**Galectin (CELE_W04B5.3) in Caenorhabditis elegans**

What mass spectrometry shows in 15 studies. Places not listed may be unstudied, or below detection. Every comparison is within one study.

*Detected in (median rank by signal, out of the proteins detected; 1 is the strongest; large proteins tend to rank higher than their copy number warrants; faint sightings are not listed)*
intestine; no. 1100 of 2100 (1 study)
whole body; no. 2100 of 5100 (4 studies, 1700 to 3500)
young adult; no. 2200 of 5200 (2 studies, 1400 to 3000)
whole organism; no. 2100 of 3800 (3 studies, 710 to 3000)
whole animal; no. 3100 of 5500 (2 studies, 2900 to 3300)

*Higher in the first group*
adult day 10 vs adult day 1 [single whole adult Caenorhabditis elegans worms]: 1.8× (n=10)
adult day 5 vs adult day 1 [single whole adult Caenorhabditis elegans worms]: 1.6× (n=11)
UV-B (60 mJ/cm2, 6 h) vs mock treatment [whole L1 larvae of Caenorhabditis elegans (wild type N2)]: 1.5× (n=5)
UV-B (60 mJ/cm2, 6 h) vs mock treatment [whole L1 larvae of Caenorhabditis elegans lin-52(n771) mutants]: 1.5× (n=5)
adult day 12 vs adult day 2, both control RNAi [whole adult Caenorhabditis elegans worms fed E. coli HT115]: 2.2× (n=5)
cisplatin (300 ug/ml, 6 h) vs untreated, in sek-1 mutants [1-day-old adult Caenorhabditis elegans sek-1 mutant worms]: 1.4× (n=4)

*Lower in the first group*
ncl-1 RNAi vs control RNAi at adult day 6 [whole adult Caenorhabditis elegans worms fed E. coli HT115]: 1.9× (n=5)
ncl-1 RNAi vs control RNAi at adult day 12 [whole adult Caenorhabditis elegans worms fed E. coli HT115]: 1.6× (n=5)

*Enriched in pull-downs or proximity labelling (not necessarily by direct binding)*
TurboID::PRG-1 pull-down vs TurboID::PIE-1 3'UTR control [TurboID proximity-labelling pull-downs from adult Caenorhabditis elegans]: 3.3× (n=3)

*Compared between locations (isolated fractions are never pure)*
gonad vs intestine, single-worm tissue [Caenorhabditis elegans]: quantified only in intestine, 1 worm (n=6)
gonad vs intestine, tissue pooled from five worms [Caenorhabditis elegans]: quantified only in intestine, 5 worms (n=4)
gonad vs intestine [Caenorhabditis elegans]: quantified only in intestine (n=3)